## Caenorhabditis elegans rars-1 – Probable arginine--tRNA ligase, cytoplasmic

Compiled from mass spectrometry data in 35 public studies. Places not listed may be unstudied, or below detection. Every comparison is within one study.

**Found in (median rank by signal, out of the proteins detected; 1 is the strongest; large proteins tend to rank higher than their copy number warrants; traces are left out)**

• young adult: rank 220 of 3000 (4 studies, 190 to 380)
• whole animal: rank 380 of 4700 (4 studies, 240 to 470)
• gonad: rank 300 of 2500 (1 study)
• embryo: rank 300 of 1900 (1 study)
• whole body: rank 640 of 5100 (9 studies, middle half 510 to 720)
• larva: rank 520 of 3300 (1 study)
• whole organism: rank 640 of 4100 (6 studies, 420 to 1000)
• L4 larva: rank 610 of 3800 (2 studies, 530 to 690)
• intestine: rank 530 of 2100 (1 study)
• germline: rank 380 of 720 (1 study)
• gravid adult: rank 840 of 3400 (1 study)
• dauer larva: rank 840 of 3100 (1 study)
• adult worm: rank 840 of 2100 (1 study)
• whole worm: rank 900 of 1400 (1 study)

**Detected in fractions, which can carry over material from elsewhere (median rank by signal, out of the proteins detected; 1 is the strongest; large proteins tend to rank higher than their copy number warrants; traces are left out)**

• L4 larva, mitochondria: rank 290 of 5900 (1 study)
• whole animal, insoluble fraction: rank 300 of 3900 (1 study)
• whole animal, polysomes: rank 340 of 2900 (1 study)
• whole-animal lysate, insoluble fraction: rank 370 of 2700 (1 study)
• whole-animal lysate, soluble fraction: rank 1000 of 4000 (1 study)

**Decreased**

• adult day 5 vs adult day 1, in single whole adult Caenorhabditis elegans worms: 1.7-fold (n=11)
• UV-B (60 mJ/cm2, 6 h) vs mock treatment, in whole L1 larvae of Caenorhabditis elegans lin-52(n771) mutants: 1.5-fold (n=5)
• added Sip1 vs no added chaperone, in insoluble fraction of lysate from non-synchronized hsp-17 deletion Caenorhabditis elegans heated at 37 °C: 1.8-fold (n=4)

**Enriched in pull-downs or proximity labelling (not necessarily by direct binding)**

• ENDU-2::EGFP pull-down vs control pull-down, in anti-GFP immunoprecipitates from Caenorhabditis elegans animals: 8.2-fold (n=2)

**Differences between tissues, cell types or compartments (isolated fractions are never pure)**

• gonad vs intestine, single-worm tissue, in Caenorhabditis elegans: 1.6-fold higher (n=6)
• gonad vs intestine, in Caenorhabditis elegans: 2.3-fold higher (n=3)